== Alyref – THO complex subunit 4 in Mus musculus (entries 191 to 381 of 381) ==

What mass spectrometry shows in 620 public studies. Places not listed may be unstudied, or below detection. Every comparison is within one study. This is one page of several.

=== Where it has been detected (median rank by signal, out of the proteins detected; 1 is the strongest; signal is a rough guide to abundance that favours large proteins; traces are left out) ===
visceral adipose tissue	#1500 of 6300 (2 studies, 1000 to 2000)
frontal cortex	#1400 of 5400 (2 studies, 1200 to 1700)
cortico-hippocampal neurons	#1200 of 3800 (1 study)
LLC cells	#1400 of 5500 (1 study)
skin fibroblasts	#1500 of 5400 (1 study)
pericytes	#1400 of 5000 (1 study)
brain	#1500 of 5800 (31 studies, middle half 1100 to 2200)
alveolar type 2 cells	#1200 of 3700 (1 study)
GT1-7 cells	#1200 of 3700 (1 study)
Th17 cells	#1400 of 4600 (2 studies, 260 to 2500)
sciatic nerve	#1400 of 4900 (4 studies, 1200 to 2000)
RAW264.7 cells (Mus musculus with Streptococcus suis)	#1100 of 2800 (1 study)
blood basophils	#1300 of 3700 (1 study)
granulosa cells	#1200 of 3200 (1 study)
spinal cord neural stem cells	#1500 of 5400 (1 study)
brown adipose tissue	#1600 of 5600 (6 studies, 720 to 2900)
gonadal adipose tissue	#1700 of 6400 (1 study)
forebrain	#1900 of 7600 (1 study)
MIN6 cells	#2000 of 8300 (1 study)
colon epithelium (Mus musculus with Citrobacter rodentium)	#1700 of 6300 (1 study)
liver	#1500 of 5000 (78 studies, middle half 1300 to 1900)
gastric epithelial cells	#1500 of 4400 (1 study)
jejunum	#1600 of 5400 (3 studies, 1300 to 2300)
cardiomyocytes	#1400 of 3900 (2 studies, 1200 to 1600)
liver sinusoidal endothelial cells	#1800 of 6500 (1 study)
lymph node fibroblastic reticular cells	#1200 of 2800 (1 study)
primary hepatocytes	#1700 of 4900 (2 studies, 230 to 3100)
cardiac endothelial cells	#1100 of 2100 (1 study)
lung fibroblasts	#2000 of 7100 (1 study)
striatum	#1800 of 5400 (8 studies, middle half 1600 to 2400)
cerebral microvessels	#1200 of 2300 (1 study)
kidney (Mus musculus with Mouse kidney parvovirus)	#1100 of 2100 (1 study)
kidney tubules	#2000 of 6100 (2 studies, 1900 to 2000)
primary neurons	#2400 of 9200 (1 study)
kidney glomerulus	#2400 of 8800 (1 study)
right ventricle	#1800 of 4900 (3 studies, 1800 to 2300)
skeletal muscle	#1600 of 3800 (9 studies, middle half 1100 to 1900)
hippocampus	#1700 of 4500 (29 studies, middle half 1200 to 2200)
tibialis anterior muscle	#1200 of 2000 (3 studies, 940 to 1300)
subcutaneous adipose tissue	#2000 of 6200 (2 studies, 2000 to 2100)
submandibular gland	#1600 of 3900 (1 study)
muscle	#1600 of 3500 (2 studies, 1500 to 1600)
synovial fluid cells	#1500 of 3100 (1 study)
NSC-34 cells	#2100 of 6300 (1 study)
peripheral nerve	#1500 of 2900 (1 study)
thalamus	#2500 of 8800 (1 study)
midbrain	#1900 of 5100 (1 study)
left atrium	#2000 of 5300 (2 studies, 1800 to 2100)
right atrium	#2000 of 5500 (2 studies, 1900 to 2200)
subcutaneous white adipose tissue	#2100 of 5900 (2 studies, 1700 to 2500)
oocytes and preimplantation embryos	#1400 of 2600 (1 study)
prefrontal cortex	#2300 of 6300 (2 studies, 1800 to 2700)
heart	#1800 of 4000 (22 studies, middle half 1200 to 2200)
quadriceps muscle	#1900 of 4200 (2 studies, 1800 to 2000)
motor cortex	#1300 of 2100 (1 study)
left ventricle	#2100 of 4900 (4 studies, 1800 to 2600)
circle of Willis	#1900 of 4000 (1 study)
spinal cord	#1700 of 3400 (4 studies, 1300 to 2300)
superior mesenteric artery	#1500 of 2400 (1 study)
heart left ventricle	#2100 of 4700 (2 studies, 1600 to 2600)
gastrocnemius muscle	#2000 of 4100 (3 studies, 1700 to 2300)
glomeruli	#3100 of 9700 (1 study)
N9 microglia	#2500 of 6300 (1 study)
embryo head	#2800 of 7400 (1 study)
diaphragm	#2500 of 6100 (1 study)
cortical thymic epithelial cells	#1800 of 2900 (1 study)
corpus callosum	#2400 of 5100 (2 studies, 2300 to 2400)
MH22a cells	#2700 of 6300 (1 study)
cortical astrocytes	#2200 of 3900 (2 studies, 660 to 3700)
full-grown oocytes	#2200 of 3800 (2 studies, 1900 to 2500)
lung neutrophils	#2200 of 3800 (1 study)
adipose tissue	#3100 of 6500 (1 study)
cortex	#2600 of 4200 (3 studies, 1100 to 2900)
cultured hippocampal neurons	#2800 of 4400 (1 study)
late 2-cell embryo	#3200 of 5200 (2 studies)
podocytes	#3900 of 7400 (1 study)
nucleus accumbens	#3500 of 5400 (1 study)

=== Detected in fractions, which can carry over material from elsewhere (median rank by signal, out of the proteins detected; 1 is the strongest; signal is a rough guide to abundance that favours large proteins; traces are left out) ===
embryonic stem cells, acid-extracted histones	#19 of 1200 (1 study)
kidney, nuclear extract	#72 of 7200 (1 study)
brain endothelial cells, extracellular vesicles	#60 of 4900 (1 study)
C2C12 cells, nucleus	#67 of 5800 (1 study)
pluripotent stem cells, chromatin	#98 of 5600 (1 study)
liver, nuclear extract	#120 of 6500 (1 study)
liver, pericentric heterochromatin	#84 of 2100 (1 study)
brain, pericentric heterochromatin	#100 of 2800 (1 study)
lung, nuclear extract	#180 of 7400 (1 study)
embryonic stem cells, chromatin	#150 of 3900 (4 studies, 20 to 250)
embryonic stem cells, mitotic chromosomes	#140 of 3100 (1 study)
bone marrow-derived dendritic cells, phagosomes	#130 of 2300 (1 study)
embryonic stem cells, nuclear extract	#160 of 3200 (2 studies, 150 to 160)
liver, nucleus	#160 of 2800 (1 study)
pachytene/diplotene/diakinesis spermatocytes, chromatin	#180 of 2000 (1 study)
mesothelial cells, membranes	#320 of 6000 (1 study)
retina outer nuclear layer, outer nuclear layer	#250 of 3200 (1 study)
bone marrow neutrophils, neutrophil extracellular traps	#370 of 4600 (1 study)
embryonic stem cells, nucleus	#320 of 3100 (1 study)
bone marrow neutrophils, neutrophil extracellular traps (Mus musculus with SFTS virus)	#380 of 4200 (1 study)
brain microvessels, microvascular fragments	#590 of 9100 (1 study)
brain, nucleus	#350 of 3100 (1 study)
forebrain excitatory neurons, nucleus	#320 of 2100 (1 study)
hepatic stellate cells, membranes	#440 of 3900 (1 study)
hepatic stellate cells, cytosol	#410 of 3100 (1 study)
stem cells, chromatin	#490 of 4300 (1 study)
retina, membranes	#520 of 4200 (1 study)
leptotene/zygotene spermatocytes, chromatin	#340 of 1700 (1 study)
pancreas, soluble fraction	#540 of 4000 (1 study)
bone marrow, membranes	#820 of 8500 (1 study)
liver, extracellular matrix	#490 of 2800 (1 study)
small intestinal epithelial cells, membranes	#730 of 6400 (1 study)
embryonic stem cells, cytosol	#530 of 3300 (1 study)
pancreatic cancer cells, culture medium	#520 of 2800 (1 study)
cancer-associated fibroblasts, culture medium	#600 of 3400 (1 study)
J774 macrophages, light membranes	#590 of 3100 (1 study)
small intestinal epithelial cells, cytosol	#760 of 4900 (1 study)
liver, mitochondria	#490 of 2000 (1 study)
C2C12 cells, cytoplasm	#920 of 6900 (1 study)
mesothelial cells, cytosol	#750 of 4200 (1 study)
GT1-7 cells, mitochondria	#690 of 3400 (1 study)
T-cell blasts, T-cell immunological synaptosomes	#680 of 3300 (1 study)
primary hepatocytes, culture medium	#640 of 2900 (1 study)
lung, soluble fraction	#530 of 1900 (1 study)
bone marrow, cytoplasm	#1100 of 7300 (1 study)
primary hepatocytes, insoluble fraction	#610 of 2200 (1 study)
gonadal white adipocytes, culture medium	#1100 of 6900 (1 study)
GT1-7 cells, light organelle pellet	#830 of 3500 (1 study)
8661 pancreatic cancer cells, culture medium	#760 of 2600 (1 study)
cerebral cortex, cytosol	#1900 of 8200 (1 study)
hippocampus, cytosol	#1900 of 7800 (1 study)

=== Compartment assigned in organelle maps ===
nucleus	liver, RAW264.7 cells
nucleus, non-chromatin	E14TG2a cells

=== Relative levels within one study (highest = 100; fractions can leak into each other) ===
thymus 100, spleen 38, lung 33, kidney 10
blastocyst 100, morula 60, 8-cell embryo 36, 4-cell embryo 29, down to MII oocytes 6
liver pericentric heterochromatin 100, brain pericentric heterochromatin 74, liver nucleus 48, brain nucleus 22
microglia 100, BV-2 cells 34, cultured microglia 30
large intestine 100, lung 88, kidney 79, brain 76, down to skeletal muscle 37
dorsal root ganglion 100, paw skin 91, sciatic nerve 61, dorsal spinal cord 49
fractions of neural stem cells: nucleus 100, whole 25, cytosol 21

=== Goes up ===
trametinib plus nintedanib (7 days) vs untreated, in secreted proteins in concentrated culture supernatant of mouse 9091 pancreatic cancer cells: 2.1× (n=3)
blastocyst vs full-grown oocyte, in blastocysts from C57BL/6J female x PWK/PhJ male mice, cultured in vitro from 8-cell embryos vs full-grown oocytes of C57BL/6J female mice: 11× (n=2)
neonatal vs normal-hearing adult, in cochleae of male BALB/c mice vs cochleae of adult male BALB/c mice: 4.7× (n=3)
wild-type C. rodentium-attached cells (6 dpi) vs uninfected, in EpCAM+ colonic epithelial cells sorted from distal colon of C57BL/6 mice: 1.6× (n=3)
CRM12 C. rodentium-attached cells (6 dpi) vs uninfected, in EpCAM+ colonic epithelial cells sorted from distal colon of C57BL/6 mice: 1.7× (n=3)
120 h vs 0 h, in mouse embryonic stem cell-derived gastruloids: 1.6× (n=3)
Rbm20 R636Q knock-in vs wild type, in NP-40 soluble fraction of left ventricles of 14-17 week old mice: 1.4× (n=6)
wild-type Citrobacter rodentium infection vs uninfected, in intestinal epithelial cells isolated from the colon of mice: 1.9× (n=2)
late 2-cell embryo vs late 1-cell embryo, in mouse oocytes and preimplantation embryos: 2.5× (n=3)
osmotic stress (sucrose 450 mosm/L, 24 h) vs control medium, both Bpgm knockdown, in mouse embryonic fibroblast (MEF) cells: 1.6× (n=5)
4F mini-oocytes (day 21) vs in vivo fully grown oocytes, in oocyte-like cells (mini-oocytes) induced in culture from mouse embryonic stem cells vs fully grown oocytes collected from ovaries of mice: 8.7× (n=3)
8F mini-oocytes (day 21) vs in vivo fully grown oocytes, in oocyte-like cells (mini-oocytes) induced in culture from mouse embryonic stem cells vs fully grown oocytes collected from ovaries of mice: 7.9× (n=3)
valinomycin vs vehicle, in mouse NIH-3T3 fibroblasts: 1.9× (n=3)
24 h 2D culture of primary hepatocytes vs whole liver, in primary hepatocytes isolated from liver of adult male C57BL/6NTac mice and 2D-cultured vs liver of adult male C57BL/6NTac mice: 4× (n=8)
DMXAA (4 h) vs DMSO, in serum-free conditioned medium of mouse RAW264.7 macrophage cells: 2.1× (n=3)
smooth muscle-specific LRP1 knockout vs wild type, in superior mesenteric artery of 14-week-old mice: 1.9× (n=4)

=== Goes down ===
LPS + IL-4 stimulation vs naive, in primary B cells from mouse lymph nodes, activated in culture: 1.5× (n=3)
LPS and IL-4 (24 h) vs naive, in CD19+ B cells sorted from lymph nodes of adult C57BL/6 mice: 1.9× (n=3)
anti-CD40 + IL-4 (40 h) vs naive, in B cells purified from lymph nodes of adult C57BL/6 mice: 1.7× (n=3)
anti-IgM + anti-CD40 (40 h) vs naive, in B cells purified from lymph nodes of adult C57BL/6 mice: 1.5× (n=3)
anti-IgM + anti-CD40 + IL-4 (40 h) vs naive, in B cells purified from lymph nodes of adult C57BL/6 mice: 1.6× (n=3)
anti-IgM + IL-4 (40 h) vs naive, in B cells purified from lymph nodes of adult C57BL/6 mice: 1.6× (n=3)
Compound 27 Elovl1 inhibitor (7 days) vs vehicle, in membrane fraction of bone marrow cells from INR leukemic mice co-cultured with bone marrow endothelial cells: 2.1× (n=3)
4 weeks vs 1 week of age, in brain of C57BL/6J mice: 1.6× (n=9)
CD3/CD28 activation for 24 h vs non-stimulated, empty vector, in primary CD4+ T cells from mice transduced with an empty vector: 1.7× (n=4)
CD3/CD28 activation for 48 h vs non-stimulated, empty vector, in primary CD4+ T cells from mice transduced with an empty vector: 1.7× (n=4)
DSS colitis day 80 vs healthy, in decellularized extracellular matrix of colon from mice: 1.9× (n=5)
RAPIDASH eluate vs sucrose cushion pellet, in ribosome-associated proteins enriched by RAPIDASH from mouse E14 embryonic stem cells vs ribosome-containing sucrose cushion pellet from mouse E14 embryonic stem cells: 1.8× (n=3)
cyclopiazonic acid (36 h) vs untreated, in cranial motor neurons induced from mouse embryonic stem cells: 1.6× (n=2)
differentiated enterocyte-like state (Wnt inhibition with IWP-2) vs crypt-like state (Wnt stimulation with CHIR99021), in mini-gut organoids grown from mouse Lgr5+ intestinal stem cells in Matrigel: 1.6× (n=3)
differentiated (Wnt inhibition, IWP-2) vs crypt-like (Wnt stimulation, CHIR99021), in mini-gut organoids grown in Matrigel from mouse Lgr5+ intestinal stem cells: 1.6× (n=3)
4 weeks vs 1 week of age, in kidney of C57BL/6J mice: 1.7× (n=10)
postnatal day 1 vs embryonic day 15.5, wild type, in whole lenses of postnatal day 1 C57BL/6J mice vs whole lenses of embryonic day 15.5 C57BL/6J mice: 1.4× (n=3)
postnatal day 15 vs day 10, in oocytes isolated from mouse ovaries: 2.6× (n=6)
postnatal day 21 vs day 15, in oocytes isolated from mouse ovaries: 2× (n=6)
beta-cell Vps41 knockout vs floxed control, in pancreatic islets of female mice: 1.5× (n=3)
AdipoR1 knockout vs wild type, in neural retina of mice: 1.6× (n=6)
26-month-old vs young, in small intestinal crypts of male mice: 2× (n=4)

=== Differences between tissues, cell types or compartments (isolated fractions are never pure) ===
brain capillary fraction vs whole brain lysate, in Mus musculus: 1.8× higher (n=4)
isolated brain endothelial cells vs full brain tissue, in Mus musculus: 2.6× higher (n=4)
cerebellum vs hippocampus, males, in Mus musculus synaptic membranes: 1.5× higher (n=4)
cerebellum vs frontal cortex, in Mus musculus: 1.7× higher (n=8)
dorsal spinal cord vs dorsal root ganglia, in Mus musculus: 2× lower (n=6)
lung vs kidney, in Mus musculus: 3.1× higher (n=3)
lung vs liver, ZT7, in Mus musculus nuclear extract: 2.2× lower (n=3)
nucleus vs whole cell input, in mouse neural stem cells: 3.9× higher (n=4)
nucleus vs cytosol, in mouse neural stem cells: 4.7× higher (n=4)
outer nuclear layer vs photoreceptor segments, in control mice, in Mus musculus: 5.1× higher (n=6)
exosomes vs parental cell lysate, in Mus musculus T-cell blasts: 3.2× lower (n=3)
TIS vs parental cell lysate, in Mus musculus T-cell blasts: 4.4× lower (n=3)
exosomes vs parental cell lysate, in Mus musculus T-cell blasts: 4.7× lower (n=3)
thymus vs spleen, in Mus musculus: 2.3× higher (n=3)

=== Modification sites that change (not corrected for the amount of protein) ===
S8 phosphorylation (O08583): etoposide (0.5 µM, 4 h) vs untreated, in mouse embryonic stem cells grown in SILAC medium: 2.2× lower (n=2)
Y76 phosphotyrosine (O08583): Fgfr2 lacking exon 18 vs full-length Fgfr2, in mouse NMuMG mammary epithelial cells stably expressing the indicated construct: 3.3× lower (n=3)